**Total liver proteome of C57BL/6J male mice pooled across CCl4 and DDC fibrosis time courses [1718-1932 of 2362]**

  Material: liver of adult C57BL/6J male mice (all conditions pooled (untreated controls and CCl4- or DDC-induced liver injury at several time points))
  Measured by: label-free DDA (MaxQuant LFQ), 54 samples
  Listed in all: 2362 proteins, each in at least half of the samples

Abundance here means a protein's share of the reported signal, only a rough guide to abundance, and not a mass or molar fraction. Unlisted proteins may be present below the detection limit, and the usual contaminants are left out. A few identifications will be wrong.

| symbol | name | share (ppm) | found in |
| --- | --- | --- | --- |
| Magoh/Magohb | Protein mago nashi homolog | 15 | 48/54 |
| Tpm1 | Tropomyosin alpha-1 chain | 15 | 44/54 |
| Helz2 | 3'-5' exoribonuclease HELZ2 | 15 | 50/54 |
| Odr4 | Protein odr-4 homolog | 15 | 50/54 |
| Ykt6 | Synaptobrevin homolog YKT6 | 15 | 45/54 |
| Q8VE95 | UPF0598 protein C8orf82 homolog | 15 | 48/54 |
| Serpinf2 | Alpha-2-antiplasmin | 15 | 51/54 |
| Rab32 | Ras-related protein Rab-32 | 15 | 49/54 |
| Timm17b | Mitochondrial import inner membrane translocase subunit Tim17-B | 15 | 42/54 |
| Fus | RNA-binding protein FUS | 15 | 46/54 |
| Cops5 | COP9 signalosome complex subunit 5 | 14 | 54/54 |
| Cyp4a14 | Cytochrome P450 4A14 | 14 | 45/54 |
| Ppm1b | Protein phosphatase 1B | 14 | 43/54 |
| Stat5b | Signal transducer and activator of transcription 5B | 14 | 54/54 |
| Them4 | Acyl-coenzyme A thioesterase THEM4 | 14 | 45/54 |
| Glrx3 | Glutaredoxin-3 | 14 | 43/54 |
| Adss1 | Adenylosuccinate synthetase isozyme 1 | 14 | 35/54 |
| Serpina1b | Alpha-1-antitrypsin 1-2 | 14 | 41/54 |
| Tmlhe | Trimethyllysine dioxygenase, mitochondrial | 14 | 51/54 |
| Rpl22l1 | Ribosomal protein eL22-like 1 | 14 | 47/54 |
| C8a | Complement component C8 alpha chain | 14 | 48/54 |
| Ufc1 | Ubiquitin-fold modifier-conjugating enzyme 1 | 14 | 48/54 |
| Snrnp70 | U1 small nuclear ribonucleoprotein 70 kDa | 14 | 53/54 |
| Cmya5 | Cardiomyopathy-associated protein 5 | 14 | 31/54 |
| Rbm3 | RNA-binding protein 3 | 14 | 44/54 |
| Pex11g | Peroxisomal membrane protein 11C | 14 | 42/54 |
| Csk | Tyrosine-protein kinase CSK | 14 | 54/54 |
| Metap2 | Methionine aminopeptidase 2 | 14 | 50/54 |
| Lyn | Tyrosine-protein kinase Lyn | 14 | 47/54 |
| Acmsd | 2-amino-3-carboxymuconate-6-semialdehyde decarboxylase | 14 | 43/54 |
| Acot9/Acot10 | Acyl-coenzyme A thioesterase 9, mitochondrial | 14 | 48/54 |
| Lyz2 | Lysozyme C-2 | 14 | 36/54 |
| Cul3 | Cullin-3 | 14 | 51/54 |
| Ndufa5 | NADH dehydrogenase [ubiquinone] 1 alpha subcomplex subunit 5 | 14 | 50/54 |
| Lmf1 | Lipase maturation factor 1 | 14 | 54/54 |
| Prg2 | Bone marrow proteoglycan | 14 | 28/54 |
| Cd1d1 | Antigen-presenting glycoprotein CD1d1 | 14 | 47/54 |
| Mrps9 | Small ribosomal subunit protein uS9m | 14 | 53/54 |
| Nrdc | Nardilysin | 14 | 53/54 |
| Cdc42bpb | Serine/threonine-protein kinase MRCK beta | 14 | 50/54 |
| Lum | Lumican | 14 | 42/54 |
| Mia2 | Melanoma inhibitory activity protein 2 | 14 | 54/54 |
| Acss3 | Acyl-CoA synthetase short-chain family member 3, mitochondrial | 14 | 48/54 |
| Hspa4l | Heat shock 70 kDa protein 4L | 14 | 51/54 |
| Lmnb2 | Lamin-B2 | 14 | 52/54 |
| Gpx3 | Glutathione peroxidase 3 | 13 | 39/54 |
| Chil4 | Chitinase-like protein 4 | 13 | 36/54 |
| Serping1 | Plasma protease C1 inhibitor | 13 | 36/54 |
| Prkaa2 | 5'-AMP-activated protein kinase catalytic subunit alpha-2 | 13 | 43/54 |
| Srr | Serine racemase | 13 | 54/54 |
| Fis1 | Mitochondrial fission 1 protein | 13 | 54/54 |
| Alg2 | Alpha-1,3/1,6-mannosyltransferase ALG2 | 13 | 50/54 |
| Pdxdc1 | Pyridoxal-dependent decarboxylase domain-containing protein 1 | 13 | 51/54 |
| Lamc1 | Laminin subunit gamma-1 | 13 | 51/54 |
| Nsfl1c | NSFL1 cofactor p47 | 13 | 49/54 |
| Osbp | Oxysterol-binding protein 1 | 13 | 53/54 |
| Fkbp8 | Peptidyl-prolyl cis-trans isomerase FKBP8 | 13 | 46/54 |
| P06330 | Ig heavy chain V region AC38 205.12 | 13 | 45/54 |
| Rbm8a | RNA-binding protein 8A | 13 | 49/54 |
| Snx3 | Sorting nexin-3 | 13 | 46/54 |
| Septin10 | Septin-10 | 13 | 52/54 |
| Sepsecs | O-phosphoseryl-tRNA(Sec) selenium transferase | 13 | 40/54 |
| Eif2s3y | Eukaryotic translation initiation factor 2 subunit 3, Y-linked | 13 | 41/54 |
| Oasl1 | 2'-5'-oligoadenylate synthase-like protein 1 | 13 | 47/54 |
| Sec16a | Protein transport protein Sec16A | 13 | 48/54 |
| Uqcrb | Cytochrome b-c1 complex subunit 7 | 13 | 44/54 |
| Gch1 | GTP cyclohydrolase 1 | 13 | 51/54 |
| Api5 | Apoptosis inhibitor 5 | 13 | 45/54 |
| Diaph1 | Protein diaphanous homolog 1 | 13 | 53/54 |
| Rsu1 | Ras suppressor protein 1 | 13 | 41/54 |
| Numa1 | Nuclear mitotic apparatus protein 1 | 13 | 29/54 |
| Pik3ap1 | Phosphoinositide 3-kinase adapter protein 1 | 13 | 47/54 |
| Mmaa | Methylmalonic aciduria type A homolog, mitochondrial | 13 | 49/54 |
| Ighg1 | Ig gamma-1 chain C region secreted form | 13 | 37/54 |
| Dcaf11 | DDB1- and CUL4-associated factor 11 | 13 | 46/54 |
| Lpp | Lipoma-preferred partner homolog | 13 | 52/54 |
| Igkc | Immunoglobulin kappa constant | 13 | 47/54 |
| Flot2 | Flotillin-2 | 13 | 47/54 |
| Slc25a21 | Mitochondrial 2-oxodicarboxylate carrier | 13 | 43/54 |
| Sorbs1 | Sorbin and SH3 domain-containing protein 1 | 13 | 43/54 |
| Usp4 | Ubiquitin carboxyl-terminal hydrolase 4 | 13 | 52/54 |
| U2af1/U2af1l4 | Splicing factor U2AF 35 kDa subunit | 13 | 43/54 |
| Cops4 | COP9 signalosome complex subunit 4 | 13 | 52/54 |
| Tbrg4 | FAST kinase domain-containing protein 4 | 13 | 48/54 |
| Crat | Carnitine O-acetyltransferase | 13 | 48/54 |
| Pxmp4 | Peroxisomal membrane protein 4 | 13 | 41/54 |
| Gas2 | Growth arrest-specific protein 2 | 12 | 49/54 |
| Vps26b | Vacuolar protein sorting-associated protein 26B | 12 | 41/54 |
| Alyref/Alyref2 | THO complex subunit 4 | 12 | 44/54 |
| C5 | Complement C5 | 12 | 53/54 |
| Ppox | Protoporphyrinogen oxidase | 12 | 46/54 |
| Pak2 | Serine/threonine-protein kinase PAK 2 | 12 | 50/54 |
| Afdn | Afadin | 12 | 53/54 |
| Psmg1 | Proteasome assembly chaperone 1 | 12 | 49/54 |
| Slc39a7 | Zinc transporter SLC39A7 | 12 | 53/54 |
| Dhrs7 | Dehydrogenase/reductase SDR family member 7 | 12 | 41/54 |
| Scpep1 | Retinoid-inducible serine carboxypeptidase | 12 | 47/54 |
| Prune1 | Exopolyphosphatase PRUNE1 | 12 | 47/54 |
| Dtx3l | E3 ubiquitin-protein ligase DTX3L | 12 | 53/54 |
| Flot1 | Flotillin-1 | 12 | 51/54 |
| Dcaf8 | DDB1- and CUL4-associated factor 8 | 12 | 47/54 |
| Apip | Methylthioribulose-1-phosphate dehydratase | 12 | 39/54 |
| Mrps5 | Small ribosomal subunit protein uS5m | 12 | 43/54 |
| Ezr | Ezrin | 12 | 49/54 |
| Ptpmt1 | Phosphatidylglycerophosphatase and protein-tyrosine phosphatase 1 | 12 | 54/54 |
| Prkag1 | 5'-AMP-activated protein kinase subunit gamma-1 | 12 | 45/54 |
| Pir | Pirin | 12 | 49/54 |
| Cavin1 | Caveolae-associated protein 1 | 12 | 44/54 |
| Pals2 | Protein PALS2 | 12 | 50/54 |
| Fndc3a | Fibronectin type-III domain-containing protein 3A | 12 | 43/54 |
| Atp2b1 | Plasma membrane calcium-transporting ATPase 1 | 12 | 49/54 |
| Napa | Alpha-soluble NSF attachment protein | 12 | 36/54 |
| Sphk2 | Sphingosine kinase 2 | 12 | 49/54 |
| Myo1e | Unconventional myosin-Ie | 12 | 49/54 |
| Prmt1 | Protein arginine N-methyltransferase 1 | 12 | 42/54 |
| Atxn10 | Ataxin-10 | 12 | 52/54 |
| Lsm2 | U6 snRNA-associated Sm-like protein LSm2 | 12 | 36/54 |
| Itga1 | Integrin alpha-1 | 12 | 52/54 |
| Etnk2 | Ethanolamine kinase 2 | 12 | 43/54 |
| Nup93 | Nuclear pore complex protein Nup93 | 12 | 51/54 |
| Gsdmd | Gasdermin-D | 12 | 45/54 |
| Chd4 | Chromodomain-helicase-DNA-binding protein 4 | 12 | 53/54 |
| Eml4 | Echinoderm microtubule-associated protein-like 4 | 12 | 45/54 |
| Abcg2 | Broad substrate specificity ATP-binding cassette transporter ABCG2 | 12 | 41/54 |
| Mrpl21 | Large ribosomal subunit protein bL21m | 12 | 49/54 |
| Tmem43 | Transmembrane protein 43 | 12 | 38/54 |
| Abhd12 | Lysophosphatidylserine lipase ABHD12 | 12 | 48/54 |
| Lgals8 | Galectin-8 | 12 | 53/54 |
| Enpp1 | Ectonucleotide pyrophosphatase/phosphodiesterase family member 1 | 12 | 47/54 |
| Cul2 | Cullin-2 | 12 | 51/54 |
| Mpp1 | 55 kDa erythrocyte membrane protein | 11 | 47/54 |
| Cyrib | CYFIP-related Rac1 interactor B | 11 | 45/54 |
| Ralb | Ras-related protein Ral-B | 11 | 51/54 |
| Emc3 | ER membrane protein complex subunit 3 | 11 | 35/54 |
| Supt5h | Transcription elongation factor SPT5 | 11 | 46/54 |
| Mrps2 | Small ribosomal subunit protein uS2m | 11 | 47/54 |
| Xpnpep3 | Xaa-Pro aminopeptidase 3 | 11 | 48/54 |
| Sae1 | SUMO-activating enzyme subunit 1 | 11 | 51/54 |
| Ca8 | Carbonic anhydrase-related protein | 11 | 40/54 |
| Mtch1 | Mitochondrial carrier homolog 1 | 11 | 46/54 |
| Nmi | N-myc-interactor | 11 | 46/54 |
| Rbbp9 | Serine hydrolase RBBP9 | 11 | 37/54 |
| Nagk | N-acetyl-D-glucosamine kinase | 11 | 50/54 |
| Eif4g2 | Eukaryotic translation initiation factor 4 gamma 2 | 11 | 52/54 |
| Mindy1 | Ubiquitin carboxyl-terminal hydrolase MINDY-1 | 11 | 51/54 |
| Ak4 | Adenylate kinase 4, mitochondrial | 11 | 41/54 |
| Apoa1 | Apolipoprotein A-I | 11 | 44/54 |
| Ceacam1 | Cell adhesion molecule CEACAM1 | 11 | 34/54 |
| Fbxo22 | F-box only protein 22 | 11 | 49/54 |
| Farp1 | FERM, ARHGEF and pleckstrin domain-containing protein 1 | 11 | 51/54 |
| Mpi | Mannose-6-phosphate isomerase | 11 | 48/54 |
| F13a1 | Coagulation factor XIII A chain | 11 | 38/54 |
| Ca14 | Carbonic anhydrase 14 | 11 | 40/54 |
| Sec62 | Translocation protein SEC62 | 11 | 54/54 |
| Trabd | TraB domain-containing protein | 11 | 48/54 |
| Usp47 | Ubiquitin carboxyl-terminal hydrolase 47 | 11 | 49/54 |
| Mgst3 | Glutathione S-transferase 3, mitochondrial | 11 | 29/54 |
| Galt | Galactose-1-phosphate uridylyltransferase | 11 | 31/54 |
| Amfr | E3 ubiquitin-protein ligase AMFR | 11 | 45/54 |
| Cd302 | CD302 antigen | 11 | 49/54 |
| Cgn | Cingulin | 11 | 51/54 |
| Apoh | Beta-2-glycoprotein 1 | 11 | 42/54 |
| Serpinb1a | Leukocyte elastase inhibitor A | 11 | 42/54 |
| Nsun2 | RNA cytosine C(5)-methyltransferase NSUN2 | 11 | 45/54 |
| Myh4 | Myosin-4 | 11 | 45/54 |
| Htra2 | Serine protease HTRA2, mitochondrial | 11 | 48/54 |
| P01864 | Ig gamma-2A chain C region secreted form | 11 | 36/54 |
| Ranbp2 | E3 SUMO-protein ligase RanBP2 | 11 | 51/54 |
| Dctn1 | Dynactin subunit 1 | 11 | 43/54 |
| Gnpda1 | Glucosamine-6-phosphate deaminase 1 | 11 | 41/54 |
| Snrnp40 | U5 small nuclear ribonucleoprotein 40 kDa protein | 11 | 42/54 |
| Ddx46 | Probable ATP-dependent RNA helicase DDX46 | 11 | 48/54 |
| Srp14 | Signal recognition particle 14 kDa protein | 11 | 47/54 |
| Tfr2 | Transferrin receptor protein 2 | 11 | 46/54 |
| Rnf213 | E3 ubiquitin-protein ligase RNF213 | 11 | 48/54 |
| Lrba | Lipopolysaccharide-responsive and beige-like anchor protein | 11 | 52/54 |
| Nup155 | Nuclear pore complex protein Nup155 | 11 | 43/54 |
| Gna13 | Guanine nucleotide-binding protein subunit alpha-13 | 11 | 45/54 |
| Yars2 | Tyrosine--tRNA ligase, mitochondrial | 11 | 40/54 |
| Cobll1 | Cordon-bleu protein-like 1 | 11 | 46/54 |
| Nup98 | Nuclear pore complex protein Nup98-Nup96 | 10 | 36/54 |
| Nhlrc2 | NHL repeat-containing protein 2 | 10 | 53/54 |
| Rbbp4 | Histone-binding protein RBBP4 | 10 | 32/54 |
| Cd81 | CD81 antigen | 10 | 31/54 |
| Uchl5 | Ubiquitin carboxyl-terminal hydrolase isozyme L5 | 10 | 51/54 |
| Aspscr1 | Tether containing UBX domain for GLUT4 | 10 | 45/54 |
| Ehd4 | EH domain-containing protein 4 | 10 | 42/54 |
| Fcgr2 | Low affinity immunoglobulin gamma Fc region receptor II | 10 | 44/54 |
| Mavs | Mitochondrial antiviral-signaling protein | 10 | 49/54 |
| Glyr1 | Cytokine-like nuclear factor N-PAC | 10 | 42/54 |
| Tbc1d15 | TBC1 domain family member 15 | 10 | 50/54 |
| Abcf3 | ATP-binding cassette sub-family F member 3 | 10 | 42/54 |
| Oxsr1 | Serine/threonine-protein kinase OSR1 | 10 | 50/54 |
| Acin1 | Apoptotic chromatin condensation inducer in the nucleus | 10 | 51/54 |
| Uchl3/Uchl4 | Ubiquitin carboxyl-terminal hydrolase isozyme L3 | 10 | 42/54 |
| Galk2 | N-acetylgalactosamine kinase | 10 | 47/54 |
| Rcc1 | Regulator of chromosome condensation | 10 | 46/54 |
| Rbm25 | RNA-binding protein 25 | 10 | 46/54 |
| Uba3 | NEDD8-activating enzyme E1 catalytic subunit | 10 | 46/54 |
| Vps25 | Vacuolar protein-sorting-associated protein 25 | 10 | 47/54 |
| Mthfd1l | Monofunctional C1-tetrahydrofolate synthase, mitochondrial | 10 | 46/54 |
| Cxadr | Coxsackievirus and adenovirus receptor homolog | 10 | 45/54 |
| Setd3 | Actin-histidine N-methyltransferase | 9.9 | 49/54 |
| Pex1 | Peroxisomal ATPase PEX1 | 9.9 | 45/54 |
| Oxnad1 | Oxidoreductase NAD-binding domain-containing protein 1 | 9.9 | 51/54 |
| Csnk1a1 | Casein kinase I isoform alpha | 9.9 | 51/54 |
| Plxnb2 | Plexin-B2 | 9.9 | 53/54 |
| Hexb | Beta-hexosaminidase subunit beta | 9.8 | 52/54 |
| Ugt3a1 | UDP-glucuronosyltransferase 3A1 | 9.8 | 37/54 |
| Tmx2 | Thioredoxin-related transmembrane protein 2 | 9.7 | 49/54 |
| Mrpl39 | Large ribosomal subunit protein mL39 | 9.7 | 41/54 |
| Ighg2b | Immunoglobulin heavy constant gamma 2B | 9.7 | 32/54 |
| Rac2 | Ras-related C3 botulinum toxin substrate 2 | 9.6 | 31/54 |
| Atp6v1c1 | V-type proton ATPase subunit C 1 | 9.6 | 45/54 |
| Cops6 | COP9 signalosome complex subunit 6 | 9.6 | 33/54 |